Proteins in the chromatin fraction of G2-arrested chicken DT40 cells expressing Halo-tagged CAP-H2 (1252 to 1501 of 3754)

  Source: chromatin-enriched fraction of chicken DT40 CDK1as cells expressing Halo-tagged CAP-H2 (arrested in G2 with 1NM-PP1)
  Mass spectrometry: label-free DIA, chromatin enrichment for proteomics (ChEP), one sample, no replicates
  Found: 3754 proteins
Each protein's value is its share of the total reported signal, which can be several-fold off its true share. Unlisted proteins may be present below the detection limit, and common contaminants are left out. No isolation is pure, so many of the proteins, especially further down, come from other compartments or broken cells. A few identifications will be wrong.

rank,symbol,accession,protein,amount (ppm)
1252,CNDP2,A0A8V0X7J6,Cytosolic non-specific dipeptidase,84
1253,PLAA,A0A8V0XVG5,Phospholipase A2 activating protein,84
1254,CDC6,A0A3Q2TYA4,Cell division control protein,84
1255,TOP1MT,A0A8V0Y408,DNA topoisomerase I,84
1256,ACTN1,P05094,Alpha-actinin-1,84
1257,PSMA6,A0A8V0XRD5,Proteasome subunit alpha type,84
1258,RPUSD2,A0A8V0ZYZ4,Pseudouridine synthase,84
1259,SCAF8,A0A8V0XSV1,SR-related CTD associated factor 8,84
1260,ZBTB7A,O93567,Zinc finger and BTB domain-containing protein 7A,84
1261,NECAP2,A0A8V0ZDW5,NECAP endocytosis associated 2,83
1262,C7orf50,A0A8V0ZVT9,Chromosome 7 open reading frame 50,83
1263,UBE2M,A0A8V0XGX9,Ubiquitin conjugating enzyme E2 M,83
1264,ZNF292,A0A8V0XLS8,Zinc finger protein 292,83
1265,PDIA3,Q8JG64,Protein disulfide-isomerase A3,83
1266,RAC2,A0A8V0YHK2,"Ras-related C3 botulinum toxin substrate 2 (rho family, small GTP binding protein Rac2)",83
1267,CACYBP,A0A8V0YGN9,Calcyclin-binding protein,83
1268,FOXK2,A0A8V1ANS6,Forkhead box K2,83
1269,RPL23A,A0A8V1AGP8,Ribosomal protein L23a,83
1270,TTC27,Q5F3K0,Tetratricopeptide repeat protein 27,83
1271,RTRAF,A0A8V0Z4D7,"RNA transcription, translation and transport factor protein",83
1272,ELL,Q5ZLS5,Elongation factor for RNA polymerase II,83
1273,TRMT10A,A0A8V0XDS9,tRNA methyltransferase 10 homolog A,83
1274,SCLY,A0A8V1A7S2,Selenocysteine lyase,83
1275,RASAL3,A0A8V0XAM2,RAS protein activator like 3,82
1276,IGF2BP3,Q5ZLP8,Insulin-like growth factor 2 mRNA-binding protein 3,82
1277,TAF2,Q5ZIT8,Transcription initiation factor TFIID subunit 2,82
1278,KMT2D,A0A8V0ZTY1,[histone H3]-lysine(4) N-methyltransferase,82
1279,RSRP1,A0A8V0YT80,Arginine/serine-rich protein 1,82
1280,ACSBG2,A0A8V1AJB1,Long-chain-fatty-acid--CoA ligase ACSBG2,82
1281,CMPK,Q5ZKE7,UMP-CMP kinase,82
1282,RIOX1,Q5ZMM1,Ribosomal oxygenase 1,82
1283,ARID4B,A0A8V0Y400,AT-rich interaction domain 4B,82
1284,MAP6,O73737,Microtubule-associated protein 6 homolog,82
1285,RBM15B,A0A8V1A818,RNA binding motif protein 15B,82
1286,DFFA,A0A8V0YXQ9,DNA fragmentation factor subunit alpha,82
1287,AKR1B1,A0A8V0YJV4,Aldo-keto reductase family 1 member B1,82
1288,C1orf52,A0A8V0ZLM2,C1orf52 homolog,81
1289,TBL1X,A0A1D5PI14,Transducin beta like 1X-linked,81
1290,ZRSR2,V9GWB4,"Zinc finger (CCCH type), RNA-binding motif and serine/arginine rich 2",81
1291,ST13,Q5ZLF0,Hsc70-interacting protein,81
1292,EIF6,A0A1D5PNG3,Eukaryotic translation initiation factor 6,81
1293,CBX1,A0A8V0ZR83,Chromobox 1,81
1294,EIF3I,E1C6T8,Eukaryotic translation initiation factor 3 subunit I,81
1295,XPOT,E1C593,Exportin-T,81
1296,YLPM1,A0A8V0XWJ5,YLP motif containing 1,81
1297,ARCN1,Q5ZL57,Coatomer subunit delta,81
1298,WAC,A0A8V0XFA4,WW domain containing adaptor with coiled-coil,81
1299,YWHAE,Q5ZMT0,14-3-3 protein epsilon,80
1300,STRBP,Q5ZIL4,Spermatid perinuclear RNA-binding protein,80
1301,DR1,Q5ZMV3,Protein Dr1,80
1302,NCAPH,A0A8V0ZAJ5,Condensin complex subunit 2,80
1303,RAVER2,A0A8V1A1T1,"Ribonucleoprotein, PTB binding 2",80
1304,RTFDC1,F1NU37,Replication termination factor 2,80
1305,RPL18A,F1NPD3,60S ribosomal protein L18a,80
1306,UROD,A0A8V1AC82,Uroporphyrinogen decarboxylase,80
1307,SAP30BP,A0A8V1AFG1,SAP30 binding protein,80
1308,PAXBP1,A0A8V0Y5P8,PAX3 and PAX7 binding protein 1,80
1309,AARS1,A0A8V0ZSD4,Alanine--tRNA ligase,80
1310,PELI3,A0A8V0Z8Q0,Pellino E3 ubiquitin protein ligase family member 3,80
1311,RNH1,A0A8V1A8L5,Ribonuclease inhibitor,79
1312,ELF2,E1C717,E74 like ETS transcription factor 2,79
1313,TSSC4,A0A8V0ZR81,U5 small nuclear ribonucleoprotein TSSC4,79
1314,NAPA,A0A1D5NUZ0,NSF attachment protein alpha,79
1315,REXO5,A0A8V0Z4K9,RNA exonuclease 5,79
1316,RPS12,P84175,Small ribosomal subunit protein eS12,79
1317,ACACA,A0A8V1ACH3,acetyl-CoA carboxylase,79
1318,C1orf35,A0A1D5PYM3,Chromosome 1 open reading frame 35,79
1319,SBDS,Q5ZIY4,Ribosome maturation protein SBDS,79
1320,NELFCD,Q5ZIQ8,Negative elongation factor complex member C/D,79
1321,HSPA2,A0A8V0Z8E9,Heat shock 70kDa protein 2,79
1322,MED17,F1NY10,Mediator of RNA polymerase II transcription subunit 17,79
1323,Spc24,Spc24,,79
1324,NSD1,A0A8V0Y2K5,Nuclear receptor binding SET domain protein 1,79
1325,CHTF18,A0A8V0Z6W8,Chromosome transmission fidelity factor 18,79
1326,ARHGAP11B,A0A8V0ZDX3,Rho GTPase activating protein 11B,79
1327,RSBN1L,A0A8V0Y5U2,Round spermatid basic protein 1 like,78
1328,TMA16,E1BVH6,Translation machinery-associated protein 16,78
1329,PEBP1,A0A8V0ZTA5,Phosphatidylethanolamine-binding protein 1,78
1330,GABPA,Q5ZJ46,GA binding protein transcription factor alpha subunit,78
1331,MDH2,E1BVT3,Malate dehydrogenase,78
1332,SRPK1,A0A8V1A1P3,non-specific serine/threonine protein kinase,78
1333,USP3,A0A8V1A1U7,Ubiquitin carboxyl-terminal hydrolase,78
1334,RPF1,A0A8V0ZMJ4,Ribosome production factor 1,78
1335,ACO2,Q5ZMW1,"Aconitate hydratase, mitochondrial",77
1336,THUMPD1,A0A8V0Z4E4,THUMP domain containing 1,77
1337,CDKN2AIP,A0A8V0Y0F7,CDKN2A interacting protein,77
1338,LONP1,A0A1D5NYJ2,"Lon protease homolog, mitochondrial",77
1339,LOC107050721,A0A8V0X6P8,Chromodomain helicase DNA binding protein 3,77
1340,CEP131,A0A8V1ADG7,Centrosomal protein 131,77
1341,RTEL1,A0A8V0ZVY2,Regulator of telomere elongation helicase 1,77
1342,RRM1,A0A8V0XCX5,Ribonucleoside-diphosphate reductase,77
1343,CENPI,Q8AYS7,Centromere protein I,77
1344,UGDH,A0A8V0YXI7,UDP-glucose 6-dehydrogenase,77
1345,INTS7,Q5ZL91,Integrator complex subunit 7,77
1346,GSG2,425408_2,kinase haspin,77
1347,NUB1,E1BZ00,Negative regulator of ubiquitin like proteins 1,77
1348,TRAPPC3,Q5ZI57,Trafficking protein particle complex subunit 3,77
1349,LRPPRC,A0A8V0ZKH6,Leucine rich pentatricopeptide repeat containing,76
1350,CPNE1,A0A8V0ZZN9,Copine 1,76
1351,MTDH,A0A8V0YA02,Metadherin,76
1352,PAPOLB,A0A8V0YUZ1,Poly(A) polymerase,76
1353,WDR4,A0A8V0Y3X8,WD repeat domain 4,76
1354,A0A8V0Z3F8,A0A8V0Z3F8,Jupiter microtubule associated homolog 2,76
1355,ACOT7,A0A8V0ZAB8,Acyl-CoA thioesterase 7,76
1356,TLE3,A0A8V0ZBE2,"TLE family member 3, transcriptional corepressor",76
1357,ATXN3,Q9W689,Ataxin-3,76
1358,MLLT10,A0A8V0XNN6,MLLT10 histone lysine methyltransferase DOT1L cofactor,76
1359,RSU1,A0A8V0XHI1,Ras suppressor protein 1,76
1360,POLE2,Q5ZKQ6,DNA polymerase epsilon subunit 2,75
1361,SYF2,A0A8V0YV61,Pre-mRNA-splicing factor SYF2,75
1362,DNAJC17,A0A8V0ZV47,DnaJ heat shock protein family (Hsp40) member C17,75
1363,PPIB,P24367,Peptidyl-prolyl cis-trans isomerase B,75
1364,BPTF,A0A8V1AHH6,Bromodomain PHD finger transcription factor,75
1365,UBE2V1,Q90879,Ubiquitin-conjugating enzyme E2 variant 1,75
1366,GANC,A0A8V0Z9N2,"Glucosidase alpha, neutral C",75
1367,CWC25,E1BYR4,CWC25 spliceosome associated protein homolog,75
1368,EP300,A0A8V0YJ98,histone acetyltransferase,75
1369,SMG1,E1BW33,non-specific serine/threonine protein kinase,75
1370,NPEPL1,F1NSZ4,Aminopeptidase like 1,75
1371,EPRS,A0A3Q2TSP8,Glutamyl-prolyl-tRNA synthetase,75
1372,NUP37,A0A8V0YCU0,Nucleoporin 37,75
1373,BUD31,E1BV47,Protein BUD31 homolog,75
1374,GTSE1,A0A8V0Y554,G2 and S-phase expressed 1,75
1375,WASF2,H9L0D7,Wiskott-Aldrich syndrome protein family member,74
1376,MEF2A,A0A3Q2U575,Myocyte enhancer factor 2A,74
1377,MAU2,A0A8V1AEC9,MAU2 chromatid cohesion factor homolog,74
1378,FOXP1,Q58NQ4,Forkhead box protein P1,74
1379,EIF4G1,A0A8V0Z8Y0,Eukaryotic translation initiation factor 4 gamma 1,74
1380,SDHA,A0A8V0XRG9,"Succinate dehydrogenase [ubiquinone] flavoprotein subunit, mitochondrial",74
1381,NAPG,E1BWS2,Gamma-soluble NSF attachment protein,74
1382,MTHFD1L,A0A8V0XSP4,formate--tetrahydrofolate ligase,74
1383,FXR1,A0A8V0YXD7,FMR1 autosomal homolog 1,74
1384,PPIL4,A0A8V0XUB5,Peptidyl-prolyl cis-trans isomerase,74
1385,PSMC1,A0A8V0Z3K2,"Proteasome 26S subunit, ATPase 1",74
1386,RNF220,A0A8V1A233,Ring finger protein 220,73
1387,DNAJA1,A0A1L1RZR2,DnaJ homolog subfamily A member 1,73
1388,RCOR1,A0A8V0YYD9,REST corepressor 1,73
1389,DDX49,A0A8V1A7P4,RNA helicase,73
1390,HSD17B4,O42484,17-beta-hydroxysteroid dehydrogenase type IV,73
1391,PARK7,A0A8V0Z7U1,protein deglycase,73
1392,SPAST,Q5ZK92,Spastin,73
1393,PAF1,A0A8V0XVQ2,RNA polymerase II-associated factor 1 homolog,73
1394,AAAS,A0A8V1A1E1,Aladin WD repeat nucleoporin,73
1395,RABIF,A0A8V0ZZX9,RAB interacting factor,73
1396,NABP1,A0A8V0Y6F1,SOSS complex subunit B2,73
1397,EIF3B,A0A8V0ZC55,Eukaryotic translation initiation factor 3 subunit B,73
1398,AP2A2,A0A1D5NV94,AP-2 complex subunit alpha,73
1399,FMO4,A0A8V0YP40,Proline rich coiled-coil 2C,73
1400,NSRP1,A0A8V1ANF7,Nuclear speckle splicing regulatory protein 1,73
1401,MPP1,Q5ZJ00,55 kDa erythrocyte membrane protein,73
1402,ADA,Q5ZKP6,Adenosine deaminase,73
1403,L3MBTL2,A0A8V0YAU5,Lethal(3)malignant brain tumor-like protein 2,73
1404,TAF4,E1BXA9,TATA-box binding protein associated factor 4,72
1405,KHDC4,Q5ZL54,KH homology domain-containing protein 4,72
1406,GLTSCR2,A0A8V0Y4X1,Ribosome biogenesis protein NOP53,72
1407,MVK,A0A8V0ZEQ7,Mevalonate kinase,72
1408,IWS1,E1BRQ9,"Interacts with SUPT6H, CTD assembly factor 1",72
1409,XPO6,A0A8V0Z5T8,Exportin 6,72
1410,DARS,Q5ZJQ6,"Aspartate--tRNA ligase, cytoplasmic",72
1411,RAB8B,A0A8V0ZXW3,Ras-related protein Rab-8B,72
1412,POLR2I,A0A8V0XDJ8,RNA polymerase II subunit I,72
1413,RPL8,F1NIX0,Large ribosomal subunit protein uL2,72
1414,ZNF644,A0A3Q2U571,Zinc finger protein 644,72
1415,ATAD2,A0A8V0XR41,ATPase family AAA domain containing 2,72
1416,RAD23A,A0A8V0XK64,UV excision repair protein RAD23,72
1417,ZBTB21,A0A8V0Y7J4,Zinc finger and BTB domain containing 21,72
1418,POT1,P62597,Protection of telomeres protein 1,71
1419,ZNF384,Q5ZM27,Zinc finger protein 384,71
1420,POLR2D,A0A8V0ZXZ8,RNA polymerase II subunit D,71
1421,ZNF407,A0A8V0XA53,Zinc finger protein 407,71
1422,KDM4A,E1C6D5,[histone H3]-trimethyl-L-lysine(9) demethylase,71
1423,ZCCHC7,A0A8V0X767,Zinc finger CCHC domain-containing protein 7,71
1424,CENPC,A0A8V0XE50,Centromere protein C,71
1425,NOM1,A0A8V1A366,Nucleolar protein with MIF4G domain 1,71
1426,TRNT1,A0A1D5P668,tRNA nucleotidyl transferase 1,71
1427,RSL24D1,A0A8V0ZM22,Probable ribosome biogenesis protein RLP24,71
1428,QRICH1,E1BTP9,Glutamine rich 1,71
1429,NDC1,A0A8V1A6U4,Nucleoporin NDC1,71
1430,CWC27,A0A8V0YLD5,Spliceosome-associated protein CWC27 homolog,71
1431,DOCK2,A0A8V0Y6F6,Dedicator of cytokinesis 2,71
1432,CSNK2B,P67869,Casein kinase II subunit beta,71
1433,KPNA3,A0A8V0XN87,Importin subunit alpha,71
1434,ATP5O,A0A8V0Y9X9,"ATP synthase subunit O, mitochondrial",71
1435,UBA2,A0A8V0Y6B5,SUMO-activating enzyme subunit 2,71
1436,MCM3AP,A0A8V0YEE2,Minichromosome maintenance complex component 3 associated protein,71
1437,PWWP2A,A0A8V0Y576,PWWP domain containing 2A,71
1438,ATXN7,E1C712,Ataxin 7,71
1439,PSMD1,Q5F418,26S proteasome non-ATPase regulatory subunit 1,71
1440,CCNA2,F1NJI2,Cyclin-A2,70
1441,INTS11,Q5ZIH0,Integrator complex subunit 11,70
1442,ARFGAP2,A0A1D5PQF9,ADP-ribosylation factor GTPase-activating protein 2,70
1443,RBBP7,Q9I8G9,Histone-binding protein RBBP7,70
1444,IMPA1,A0A8V0XJA5,Inositol-1-monophosphatase,70
1445,AAR2,F1P5Y2,Protein AAR2 homolog,70
1446,UBA3,A0A8V0ZJ11,NEDD8-activating enzyme E1 catalytic subunit,70
1447,GART,P21872,Trifunctional purine biosynthetic protein adenosine-3,70
1448,NELFA,A0A8V0Z4C5,Negative elongation factor complex member A,70
1449,NDE1,Q5ZMC9,Nuclear distribution protein nudE homolog 1,70
1450,PPIL2,A0A8V0ZS62,RING-type E3 ubiquitin transferase,70
1451,CTDP1,A0A8V0Y1D0,RNA polymerase II subunit A C-terminal domain phosphatase,70
1452,RPL27,P61355,Large ribosomal subunit protein eL27,70
1453,ORC3,A0A8V0XEB0,Origin recognition complex subunit 3,70
1454,WDR76,A0A8V0YP32,WD repeat-containing protein 76,70
1455,ZFC3H1,A0A8V0YAQ2,Zinc finger C3H1-type containing,70
1456,CTU2,A0A3Q2U523,Cytoplasmic tRNA 2-thiolation protein 2,70
1457,CREB1,Q7SX83,cAMP response element-binding protein,70
1458,VAV3,A0A8V0Y6W5,Vav 3 guanine nucleotide exchange factor,70
1459,KIF20B,A0A8V0Z6D7,Kinesin family member 20B,70
1460,STT3B,E1BTD5,dolichyl-diphosphooligosaccharide--protein glycotransferase,70
1461,KDM4B,A0A8V1A3I8,[histone H3]-trimethyl-L-lysine(9) demethylase,70
1462,GMFB,A0A8V0ZF63,Glia maturation factor beta,70
1463,RPL36A,A0A8V0YUB1,Large ribosomal subunit protein eL42,70
1464,TERF2IP,Q7T0L4,Telomeric repeat-binding factor 2-interacting protein 1,70
1465,PMM2,A0A8V0Z0B1,Phosphomannomutase,69
1466,AKT3,A0A1D5NTY9,non-specific serine/threonine protein kinase,69
1467,A0A8V0X772,A0A8V0X772,General transcription factor IIH subunit 4,69
1468,UBE2J1,A0A8V0XGC1,E2 ubiquitin-conjugating enzyme,69
1469,FARSA,Q5ZJQ2,Phenylalanine--tRNA ligase alpha subunit,69
1470,NUP58,Q5ZKL1,Nucleoporin 58,69
1471,BABAM1,A0A8V1AH74,BRISC and BRCA1 A complex member 1,69
1472,P4HB,P09102,Protein disulfide-isomerase,69
1473,TUBA5,A0A8V1ACK7,Tubulin alpha chain,69
1474,NUP43,E1C370,Nucleoporin 43,69
1475,CIR1,Q5ZI03,Corepressor interacting with RBPJ 1,69
1476,CHORDC1,Q5ZML4,Cysteine and histidine-rich domain-containing protein 1,69
1477,CSDE1,A0A8V0ZY56,Cold shock domain containing E1,68
1478,TAF5L,E1C8E9,TATA-box binding protein associated factor 5 like,68
1479,NOL11,Q5ZL79,Nucleolar protein 11,68
1480,PSMD7,F1NR71,"Proteasome 26S subunit, non-ATPase 7",68
1481,Kifbp,Q5ZIL9,KIF-binding protein,68
1482,RLF,A0A8V0YP65,RLF zinc finger,68
1483,NFIC,P17926,Nuclear factor 1 C-type,68
1484,H2AFY2,E1BR08,Core histone macro-H2A,68
1485,FOXK1,A0A8V0ZAU7,Forkhead box K1,68
1486,KANSL1,A0A3Q2UI25,KAT8 regulatory NSL complex subunit 1,68
1487,DPM1,E1C4N5,Dolichol-phosphate mannosyltransferase subunit 1,67
1488,KIF5B,E1C3A1,Kinesin-like protein,67
1489,HMG20A,Q5ZKF4,High mobility group protein 20A,67
1490,PTPN11,Q90687,Tyrosine-protein phosphatase non-receptor type 11,67
1491,ZC3H8,A0A8V0Z4M0,Zinc finger CCCH-type containing 8,67
1492,NET1,A0A8V0XRJ2,Neuroepithelial cell transforming 1,67
1493,USP19,A0A8V0ZMH9,ubiquitinyl hydrolase 1,67
1494,GMIP,A0A3Q2U6L6,GEM interacting protein,67
1495,MAPRE1,Q5ZLC7,Microtubule-associated protein RP/EB family member 1,67
1496,MYC,P01109,Myc proto-oncogene protein,67
1497,CANX,A0A8V0YS98,Calnexin,67
1498,MORC4,A0A8V0YQ55,MORC family CW-type zinc finger 4,67
1499,LUC7L,A0A8V0Z0F5,LUC7 like,67
1500,NVL,A0A8V0YYD7,Nuclear VCP-like,67
1501,MED13,A0A8V1AC60,Mediator of RNA polymerase II transcription subunit 13,66